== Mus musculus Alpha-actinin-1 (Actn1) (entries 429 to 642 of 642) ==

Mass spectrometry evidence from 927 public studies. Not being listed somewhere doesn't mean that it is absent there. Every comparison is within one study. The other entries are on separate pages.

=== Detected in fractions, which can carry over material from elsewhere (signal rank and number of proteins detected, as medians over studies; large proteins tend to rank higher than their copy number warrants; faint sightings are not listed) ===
brain, amyloid plaques: rank 100 of 610 (1 study)
reprogrammed hepatocytes, culture medium: rank 170 of 1700 (1 study)
striatum, synaptosomes: rank 370 of 7800 (1 study)
cytotoxic T cells, extracellular vesicles: rank 100 of 590 (1 study)
skeletal muscle, myofibrillar fraction: rank 140 of 1100 (1 study)
hippocampus, synaptic membranes: rank 240 of 2900 (1 study)
pancreatic cancer cell lines, culture medium: rank 120 of 650 (1 study)
bone marrow, membranes: rank 450 of 8500 (1 study)
cortical cultures, culture medium: rank 240 of 2500 (1 study)
T-cell blasts, T-cell immunological synaptosomes: rank 300 of 3300 (1 study)
tail tendon, soluble fraction: rank 260 of 2600 (1 study)
C2C12 cells, extracellular vesicles: rank 130 of 540 (1 study)
kidney, nuclear extract: rank 470 of 7200 (1 study)
pancreatic cancer cells, cell surface: rank 140 of 590 (1 study)
cultured cancer cell lines, extracellular vesicles: rank 210 of 1400 (1 study)
hippocampus, synaptosomes: rank 350 of 3900 (6 studies, 47 to 720)
mesothelial cells, cytosol: rank 370 of 4200 (1 study)
hippocampus, cytosol: rank 520 of 7800 (1 study)
embryonic fibroblasts, chromatin gradient fraction 5: rank 140 of 570 (1 study)
cancer-associated fibroblasts, culture medium: rank 350 of 3400 (1 study)
4T1 cells, small extracellular vesicles: rank 340 of 3300 (2 studies, 120 to 560)
embryonic stem cells, nucleus: rank 370 of 3600 (2 studies, 310 to 420)
hepatic stellate cells, membranes: rank 380 of 3900 (1 study)
brain, synaptosomes: rank 260 of 1800 (1 study)
cerebral cortex, cytosol: rank 570 of 8200 (1 study)
MC3T3-E1 osteoblasts, extracellular vesicles: rank 160 of 650 (1 study)
forebrain, integral membranes: rank 280 of 1900 (1 study)
liver, extracellular matrix: rank 340 of 2800 (1 study)
liver, nuclear extract: rank 530 of 6500 (1 study)
lung, extracellular vesicles: rank 340 of 2600 (1 study)
striatum, synaptic membranes: rank 340 of 2700 (2 studies, 240 to 450)
tail tendon, high salt/SDS extract: rank 230 of 1100 (1 study)
striatum synaptosomes, synaptosomes: rank 340 of 2500 (1 study)
brain, mitochondria: rank 360 of 2700 (2 studies, 330 to 380)
intestinal organoids, mitochondria: rank 380 of 2700 (1 study)
brain endothelial cells, extracellular vesicles: rank 540 of 4900 (1 study)
brown adipose tissue, mitochondria: rank 560 of 4300 (1 study)
early differentiated embryonic stem cells, chromatin: rank 550 of 4200 (1 study)
heart, decellularized extracellular matrix: rank 480 of 2600 (1 study)
liver, cytoplasm: rank 780 of 6600 (1 study)
heart left ventricle, soluble fraction: rank 600 of 3800 (1 study)
mesothelial cells, membranes: rank 880 of 6000 (1 study)
hippocampus, P2 membrane fraction: rank 610 of 2900 (1 study)
primary hepatocytes, culture medium: rank 630 of 2900 (1 study)
retina photoreceptor segments, photoreceptor segments: rank 660 of 3000 (1 study)
brain microvessels, microvascular fragments: rank 1100 of 9100 (1 study)
skeletal muscle, insoluble fraction: rank 510 of 1800 (1 study)
brain and spinal cord, myelin: rank 830 of 4400 (1 study)
retina outer nuclear layer, outer nuclear layer: rank 700 of 3200 (1 study)
embryonic stem cells, mitotic chromosomes: rank 700 of 3100 (1 study)
frontal cortex, synaptosomes: rank 740 of 2800 (1 study)
brain, extracellular vesicles: rank 860 of 3700 (1 study)
embryonic stem cells, chromatin: rank 950 of 4200 (3 studies, 860 to 1000)
liver, membranes: rank 920 of 3500 (1 study)
stem cells, chromatin: rank 1000 of 4300 (1 study)
liver, post-nuclear supernatant: rank 1000 of 3800 (1 study)
inferior colliculus, synaptosome-enriched P2 fraction: rank 1200 of 4700 (1 study)

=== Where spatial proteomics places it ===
actin cytoskeleton: kidney, liver, tibialis anterior muscle, E14TG2a cells
cytosol: RAW264.7 cells

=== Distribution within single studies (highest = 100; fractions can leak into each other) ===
right atrium 100, left atrium 57, right ventricle 54, left ventricle 42
podocytes 100, mesangial cells 58, glomerular endothelial cells 9
intestinal smooth muscle 100, intestinal crypt (Paneth cell-enriched) 16, intestinal villus 14
lung 100, thymus 63, spleen 61, kidney 1
cultured microglia 100, BV-2 cells 27, microglia 8
cerebral cortex 100, hippocampus 94, cerebellum 36
brain 100, kidney 61, liver 51
large intestine 100, stomach 99, spleen 67, lung 45, down to liver 13
fractions of neural stem cells: cytosol 100, whole 53, nucleus 42
frontal cortex 100, hippocampus 66, olfactory bulb 56, striatum 43, down to cerebellum 17
fractions of 4T1 cells: motile vesicles 100, blebbisomes 93, large extracellular vesicles 91, 2800 g pellet 80, down to small extracellular vesicles 9

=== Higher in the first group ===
obese vs lean mice, SEC-isolated AdEVs [adipocyte-derived extracellular vesicles from epididymal white adipose tissue of male C57BL/6J mice, isolated by size-exclusion chromatography]: 4x (n=4)
mTOR inhibitor (5 days) vs normal E4.5 [single pre-implantation mouse embryos]: 1.6x (n=4)
Compound 27 Elovl1 inhibitor (5 days) vs vehicle [cytoplasmic fraction of bone marrow cells from INR leukemic mice co-cultured with bone marrow endothelial cells]: 1.6x (n=3)
chronic inflammation vs control, in CD11b-low precursors [Ly6C-high CD11b-low monocytes (homeostatic osteoclast precursors) sorted from bone marrow of mice]: 2.3x (n=4)
4 weeks vs 1 week of age [brain of C57BL/6J mice]: 3.8x (n=9)
LPS (48 h) vs unchallenged, wild type mice [bronchoalveolar lavage fluid of mice]: 2x
LPS (48 h) vs unchallenged, mannose receptor knockout mice [bronchoalveolar lavage fluid of mice]: 2.5x
lysolecithin lesion at 7 dpi vs no injection [corpus callosum of mice]: 1.6x (n=4)
2i + LIF medium vs serum + LIF medium [chromatin purified by SPACE from 46C mouse embryonic stem cells]: 2x (n=2)
8 weeks high-fat diet vs 8 weeks regular chow [epididymal visceral white adipose tissue of mice]: 2.4x (n=5)
4 weeks high-fat diet then 4 weeks chow vs 8 weeks regular chow [epididymal visceral white adipose tissue of mice]: 2.1x (n=5)
Ctu1 knockout vs control, both with 50 nM rapamycin [mouse EPP2 pancreatic cancer cells with doxycycline-induced Cas9]: 1.6x (n=5)
Elp3 knockout vs control, both with 50 nM rapamycin [mouse EPP2 pancreatic cancer cells with doxycycline-induced Cas9]: 1.7x (n=5)
medium from Atg7 knockout adipocytes vs medium from wild type adipocytes, both on high-fat diet [medium conditioned for 24 h by gonadal white adipose tissue adipocytes from high-fat-diet-fed mice]: 1.5x (n=4)
Bud23 knockout (Mck-Cre) vs Cre-negative littermate control [hearts of 26-day-old Bud23 fl/fl mice]: 1.8x (n=3)
AAV wild-type Rbm20 vs PBS, in wild-type mice [hearts of mice]: 1.5x (n=4)
Rbm20-R636Q homozygous (DCM) vs wild type, both given PBS [hearts of mice]: 1.3x (n=4)
TGFB1 vs untreated, in wild-type hepatocytes [conditioned medium (secretome) of cultured wild-type mouse hepatocytes]: 1.5x (n=4)
day 4 neutrophils vs day 0 progenitors, control cells [neutrophils differentiated from mouse Hoxb8 cells for 4 days vs mouse Hoxb8 cell-derived progenitors, before differentiation]: 8x (n=3)
unilateral ureteral obstruction vs sham operation [kidney of adult mice]: 5.4x (n=5)
liver-specific Uox knockout vs control [kidney of mice with hepatocyte-specific Uox deletion and control mice]: 1.6x (n=6)
Slc6a6 (TauT) knockout vs wild type [Lin-negative leukemia stem cells sorted from spleens of leukemic mice]: 3.6x (n=5)
SEKI melanoma xenograft cachexia vs tumour-free controls, females [liver of BALB/c nude mice]: 1.3x (n=2)
CCl4 vs olive oil control [liver of male C57BL/6 mice]: 1.3x (n=3)
NRF1 knockout vs control [liver of adult C57BL/6 mice]: 4x (n=12)
high-fat diet vs regular chow diet, 6 months [liver of Ldlr-deficient mice]: 2.2x (n=6)
bleomycin vs saline, in Vcan heterozygous mice [lung tissue of mice]: 1.6x (n=3)
monocytic MDSC vs TAM [purified monocytic myeloid-derived suppressor cells differentiated ex vivo from bone marrow of C57BL/6 mice vs ex vivo differentiated bone marrow-derived myeloid cells of C57BL/6 mice cultured in B16F0-MCSF conditioned medium]: 4.4x (n=3)
cycloheximide vs control [mouse NIH/3T3 fibroblasts]: 1.8x (n=4)
postnatal day 5 vs day 2 [oocytes isolated from mouse ovaries]: 3.1x (n=6)
ERK inhibitor (24 h) vs DMSO [primary myoblasts isolated from mouse gastrocnemius muscle and expanded in culture]: 1.8x (n=3)
rd10 retinal degeneration vs wild type [retinas of young adult C57BL/6J mice raised in the dark until P28 then in cyclic light]: 1.6x (n=6)
Pkp2 conditional knockout vs control [right ventricle of mice]: 1.7x (n=5)
high-fat diet, L-NAME and chronic hypoxia vs standard chow diet [right ventricle of adult mice]: 1.7x (n=4)
round spermatids vs late diplotene spermatocytes [sorted male germ cells from mouse testis]: 5.6x (n=3)
skin incision vs sham [skin of mice]: 1.6x (n=3)
4 weeks vs 1 week of age [spleen of C57BL/6J mice]: 2x (n=10)
corneal abrasion (18 h) vs basal, in Pax6+/- mutant mice [tears of adult female mice]: 1.8x (n=5)
human aromatase overexpression (AROM+) vs wild type [testis of 11-month-old male mice]: 2.9x (n=3)
NHWD870 (4 mg/kg, 3 weeks) vs untreated [testis of six-week-old male C57 mice]: 1.3x (n=3)

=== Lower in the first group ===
TLR9 ligand added vs none, in wild-type B cells stimulated with anti-IgM and anti-CD40 [splenic CD23+ B cells from mice, purified and stimulated in vitro]: 2.6x (n=4)
TLR9 ligand added vs none, in Rock1 knockout B cells stimulated with anti-IgM and anti-CD40 [splenic CD23+ B cells from mice, purified and stimulated in vitro]: 2.1x (n=4)
anti-CD40 + IL-4 (40 h) vs naive [B cells purified from lymph nodes of adult C57BL/6 mice]: 1.7x (n=3)
anti-IgM + IL-4 (40 h) vs naive [B cells purified from lymph nodes of adult C57BL/6 mice]: 1.6x (n=3)
FOXO inhibitor vs none, both under mTOR inhibitor for 2 days [single pre-implantation mouse embryos]: 1.6x (n=5)
FOXO inhibitor vs none, both under mTOR inhibitor for 5 days [single pre-implantation mouse embryos]: 1.6x (n=4)
5 days after Trypanosoma brucei brucei infection vs before infection, in haptoglobin-knockout mice [blood plasma of haptoglobin-knockout mice]: 5x (n=4)
24 h anti-CD3/CD28 activation vs resting, wild type [naive CD4 T cells sorted from lymph nodes of mice]: 1.5x (n=3)
CD3/CD28 activation for 24 h vs non-stimulated, empty vector [primary CD4+ T cells from mice transduced with an empty vector]: 1.9x (n=4)
CD3/CD28 activation for 48 h vs non-stimulated, empty vector [primary CD4+ T cells from mice transduced with an empty vector]: 3x (n=4)
CD3/CD28 stimulation for 48 h vs not stimulated, Foxk1 knockout [CD8+ T cells from wild-type mice]: 4x (n=4)
Cstb knockout vs wild type [cerebellar synaptosomes of postnatal day 14 mice]: 1.7x (n=5)
neonatal vs normal-hearing adult [cochleae of male BALB/c mice vs cochleae of adult male BALB/c mice]: 5.1x (n=3)
wild-type C. rodentium-attached cells (6 dpi) vs uninfected [EpCAM+ colonic epithelial cells sorted from distal colon of C57BL/6 mice]: 1.4x (n=3)
CRM12 C. rodentium-attached cells (6 dpi) vs uninfected [EpCAM+ colonic epithelial cells sorted from distal colon of C57BL/6 mice]: 1.5x (n=3)
CYLD-deficient vs wild-type, day 4 of reprogramming [mouse embryonic fibroblasts and early iPSC colonies during reprogramming with Yamanaka factors]: 2x (n=3)
day 3 vs day 0 of reprogramming, wild-type [mouse embryonic fibroblasts and early iPSC colonies during reprogramming with Yamanaka factors]: 2x (n=3)
day 3 vs day 0 of reprogramming, CYLD-deficient [mouse embryonic fibroblasts and early iPSC colonies during reprogramming with Yamanaka factors]: 2.1x (n=3)
Dmxl1 and Dmxl2 double knockout vs control sgRNA [conditioned Opti-MEM medium (secretome) of doxycycline-induced Cas9 mouse embryonic fibroblasts]: 2x (n=5)
48 h of epiblast-like cell induction vs untreated [mouse embryonic stem cells (E14TG2a) differentiated towards epiblast-like cells]: 2.3x (n=4)
72 h of epiblast-like cell induction vs untreated [mouse embryonic stem cells (E14TG2a) differentiated towards epiblast-like cells]: 1.9x (n=4)
epiblast-like cells (48 h differentiation) vs naive embryonic stem cells, both wild type [epiblast-like cells differentiated for 48 h from mouse J1 embryonic stem cells vs naive mouse J1 embryonic stem cells cultured in 2i/LIF]: 1.8x (n=3)
48 h vs 0 h [mouse embryonic stem cell-derived gastruloids]: 1.9x (n=3)
72 h vs 0 h [mouse embryonic stem cell-derived gastruloids]: 1.8x (n=3)
96 h vs 0 h [mouse embryonic stem cell-derived gastruloids]: 1.7x (n=3)
Kras G12D induction (doxycycline 24 h) vs uninduced [RNA-crosslinked protein interface fraction (OOPS) of mouse iKras pancreatic ductal adenocarcinoma cells]: 1.7x (n=6)
Kdm5b knockout pool vs wild type, both untreated [immortalized adult-derived mouse microglial (IMG) cells]: 1.6x (n=3)
Kdm5b knockout pool vs wild type, both with 50 mM ethanol for 24 h [immortalized adult-derived mouse microglial (IMG) cells]: 1.7x (n=3)
Kdm5b knockout pool vs wild type, both with LPS for 24 h [immortalized adult-derived mouse microglial (IMG) cells]: 1.7x (n=3)
LPS (6 h) vs untreated [immortalized mouse macrophages (wild type)]: 2x (n=3)
LPS (24 h) vs untreated [immortalized mouse macrophages (wild type)]: 1.6x (n=3)
LPS (6 h) vs untreated, in MARCKS knockout cells [immortalized mouse macrophages with CRISPR MARCKS knockout]: 1.7x (n=3)
LPS (24 h) vs untreated, in MARCKS knockout cells [immortalized mouse macrophages with CRISPR MARCKS knockout]: 1.5x (n=3)
wild-type Citrobacter rodentium infection vs uninfected [intestinal epithelial cells isolated from the colon of mice]: 2.6x (n=2)
4 weeks vs 1 week of age [kidney of C57BL/6J mice]: 1.5x (n=10)
MYC-driven hepatocellular carcinoma (MYC on) vs normal liver (MYC off) [liver of LAP-tTA/tetO-MYC mice]: 1.6x (n=9)
IgE and IL-33 vs untreated [cultured primary mouse mast cells]: 1.5x (n=4)
IL-4 and IL-33 vs untreated [cultured primary mouse mast cells]: 2.2x (n=4)
IgE, IL-4 and IL-33 vs untreated [cultured primary mouse mast cells]: 2.1x (n=4)
tirapazamine-resistant subline (kept in 5 µM tirapazamine) vs parental line [mouse MH22a hepatoma cells]: 1.4x (n=3)
APP NL-G-F knock-in vs wild type, 6 months old [CD11b-positive microglia isolated from cerebrum of mice]: 1.7x (n=3)
APP NL-G-F knock-in vs wild type, 12 months old [CD11b-positive microglia isolated from cerebrum of mice]: 2.7x (n=3)
24 h activation with anti-CD3/CD28 vs resting, young mice [naive CD4+ T cells purified from spleens of mice]: 2.1x (n=3)
E15.5 vs E14 [neocortex lysate of CD-1 mice]: 1.6x (n=3)
zygotene vs leptotene spermatocytes [sorted male germ cells from mouse testis]: 1.7x (n=3)
activated (CD11a-positive) vs control (CD11a-negative) CD4+ T cells, in wild-type mice [flow-sorted splenic CD4+ T cells from Plasmodium chabaudi-infected mice at day 6 of infection]: 4x (n=3)
activated (CD11a-positive) vs control (CD11a-negative) CD4+ T cells, in P2rx7 knockout mice [flow-sorted splenic CD4+ T cells from Plasmodium chabaudi-infected mice at day 6 of infection]: 4.4x (n=3)
R6/2 vs non-carrier, both with astrocyte-targeted ZFP [striatum of mice]: 2.8x (n=3)
smooth muscle-specific LRP1 knockout vs wild type [superior mesenteric artery of 14-week-old mice]: 1.7x (n=4)

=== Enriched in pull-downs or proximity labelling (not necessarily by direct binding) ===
anti-GR pull-down vs IgG pull-down, in wild-type cells [anti-GR ChIP pull-downs from mouse embryonic fibroblasts]: 20x (n=3)
BirA*-LSD1 pull-down vs BirA*-NLS, retinoic acid for 66 h [streptavidin pull-downs from mouse embryonic stem cells stably expressing BirA* fusion proteins]: 2.8x (n=4)
BirA*-PDLIM5 proximity labelling vs BirA* control [streptavidin pull-downs of biotinylated proteins from mouse im-PSC-C2 pancreatic fibroblasts]: quantified only in PDLIM5 bait (n=3)
BirA*-palladin proximity labelling vs BirA* control [streptavidin pull-downs of biotinylated proteins from mouse im-PSC-C2 pancreatic fibroblasts]: quantified only in Palladin bait (n=3)
BirA*-ponsin proximity labelling vs BirA* alone [streptavidin pull-downs of biotinylated proteins from mouse im-PSC-C2 pancreatic fibroblasts]: quantified only in Ponsin bait (n=3)
BirA*-TRIP6 proximity labelling vs BirA* alone [streptavidin pull-downs of biotinylated proteins from mouse im-PSC-C2 pancreatic fibroblasts]: quantified only in TRIP6 bait (n=3)
BirA*-zyxin proximity labelling vs BirA* control [streptavidin pull-downs of biotinylated proteins from mouse im-PSC-C2 pancreatic fibroblasts]: quantified only in Zyxin bait (n=3)
GR ChIP vs IgG ChIP, low-fat diet [anti-GR chromatin pull-downs from liver of mice on a low-fat diet vs anti-IgG chromatin pull-downs from liver of mice on a low-fat diet]: 7.2x (n=3)
anti-ARGLU1 pull-down vs IgG, both vehicle-treated [RIME antibody pull-downs from mouse Neuro-2a cells]: 16x (n=2)
3XFLAG-YAP pull-down vs 3XFLAG-Ruby pull-down [anti-FLAG pull-downs from conditionally immortalized mouse podocytes (hsMPs) expressing 3XFLAG-tagged protein]: quantified only in YAP bait (n=5)
3XFLAG-TAZ pull-down vs 3XFLAG-Ruby pull-down [anti-FLAG pull-downs from conditionally immortalized mouse podocytes (hsMPs) expressing 3XFLAG-tagged protein]: quantified only in TAZ bait (n=5)
wild-type Cplx4 peptide pull-down vs SNARE-binding-deficient mutant Cplx4 peptide pull-down [Cplx4 peptide affinity purifications from detergent extracts of adult mouse retina]: 7.6x (n=6, technical repeats)
APEX2 labeling vs APEX2-negative control [streptavidin pull-downs from ventral midbrain of adult mice with APEX2 expressed in dopaminergic neurons]: 4.3x (n=4)

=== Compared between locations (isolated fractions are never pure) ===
big EVs vs small EVs [Mus musculus 4T1 cells]: 4.5x higher (n=3)
MoVes vs small EVs [extracellular vesicles from mouse 4T1 breast cancer cells]: 12x higher (n=3)
cerebellum vs hippocampus, males [Mus musculus synaptic membranes]: 4.5x lower (n=4)
cerebellum vs frontal cortex [Mus musculus]: 6.1x lower (n=8)
GFP-positive interneurons vs GFP-negative cells, both from sham mice [Mus musculus]: 2.4x lower (n=6)
GFP-positive interneurons vs GFP-negative cells, both sham [Mus musculus]: 2.7x higher (n=6)
distal vs proximal colon epithelium [Mus musculus]: 1.7x higher (n=4)
RFP-positive vs reporter-negative cells [FACS-sorted cells from mouse embryonic stem cell-derived gastruloids]: 2.3x higher (n=3)
heart vs skeletal muscle [Mus musculus]: 1.9x higher (n=4)
crypt region (Paneth cell-enriched) vs smooth muscle [laser-capture microdissected regions of mouse small intestine]: 5.5x lower (n=3)
kidney vs brain [Mus musculus]: 1.7x lower (n=2)
abscess vs cortex, 10 days post infection [Mus musculus]: 13x higher (n=2)
lobule layer 8 vs lobule layer 1 [hepatocytes sorted by CD73 and E-cadherin from mouse liver]: 1.5x higher (n=5)
liver vs brain [Mus musculus]: 1.4x lower (n=2)
liver vs brain [Mus musculus]: 2x lower (n=2)
lung vs kidney [Mus musculus]: 140x higher (n=3)
lung vs liver [Mus musculus membranes]: 46x higher (n=3)
lung vs liver, ZT7 [Mus musculus nuclear extract]: 4.9x higher (n=3)
lung vs liver, ZT10 [Mus musculus nuclear extract]: 6.5x higher (n=3)
mesangial cells vs endothelial cells [Mus musculus]: 6x higher (n=5)
nucleus vs cytosol [mouse neural stem cells]: 2.2x lower (n=4)
pDC vs cDC1 [Mus musculus]: 1.9x lower (n=4)
pDC vs cDC2 [Mus musculus]: 1.7x lower (n=4)
podocytes vs endothelial cells [Mus musculus]: 11x higher (n=5)
preCFU-E vs preMegE, both wild type [Mus musculus]: 2.2x lower (n=3)
right atrium vs right ventricle [heart tissue of mice]: 1.8x higher (n=3)
type IIx vs type I fibers [myosin-heavy-chain-immunolabeled, laser-microdissected skeletal muscle fibers from soleus and tibialis anterior of wild-type mice]: 1.7x lower (n=13)
epithelial cell-enriched fraction vs whole jejunum tissue [Mus musculus]: 6x lower (n=9)
TIS vs parental cell lysate [Mus musculus T-cell blasts]: 6.7x higher (n=3)
exosomes vs parental cell lysate [Mus musculus T-cell blasts]: 2.3x lower (n=3)
exosomes vs parental cell lysate [Mus musculus T-cell blasts]: 1.6x higher (n=3)
CD8+ vs CD4+ T-cell blast lysate [Mus musculus T-cell blasts]: 2.4x lower (n=3)
telencephalon vs cerebellum [Mus musculus]: 1.5x higher (n=4)

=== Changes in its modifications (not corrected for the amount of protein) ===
S140 phosphorylation (Q7TPR4): Fgfr2 lacking exon 18 overexpression vs GFP [mouse NMuMG mammary epithelial cells stably expressing the indicated construct]: 1.7x lower (n=4)
S140 phosphorylation (Q7TPR4): Fgfr2 lacking exon 18 vs full-length Fgfr2 [mouse NMuMG mammary epithelial cells stably expressing the indicated construct]: 2.1x lower (n=4)
S140 phosphorylation (Q7TPR4): Fgfr2 lacking exon 18 fused to Bicc1 vs full-length Fgfr2 fused to Bicc1 [mouse NMuMG mammary epithelial cells stably expressing the indicated construct]: 2.4x lower (n=3)
S348 phosphorylation (Q7TPR4): Fgfr2 lacking exon 18 overexpression vs GFP [mouse NMuMG mammary epithelial cells stably expressing the indicated construct]: 2.6x lower (n=4)
S348 phosphorylation (Q7TPR4): Fgfr2 lacking exon 18 vs full-length Fgfr2 [mouse NMuMG mammary epithelial cells stably expressing the indicated construct]: 2x lower (n=4)
T737 and/or S744 phosphorylation (Q7TPR4): day 3 vs day 1 after plating, Erk1 R84S [mouse NIH3T3 cell clones stably expressing human Erk1]: 2.7x higher (n=3)
Y12 phosphotyrosine (Q7TPR4): Fgfr2 lacking exon 18 vs full-length Fgfr2 [mouse NMuMG mammary epithelial cells stably expressing the indicated construct]: 2.9x higher (n=3)
Y193 phosphotyrosine (Q7TPR4): Fgfr2 lacking exon 18 vs full-length Fgfr2 [mouse NMuMG mammary epithelial cells stably expressing the indicated construct]: 3.5x lower (n=3)
Y681 phosphotyrosine (Q7TPR4): Fgfr2 lacking exon 18 vs full-length Fgfr2 [mouse NMuMG mammary epithelial cells stably expressing the indicated construct]: 2.7x lower (n=3)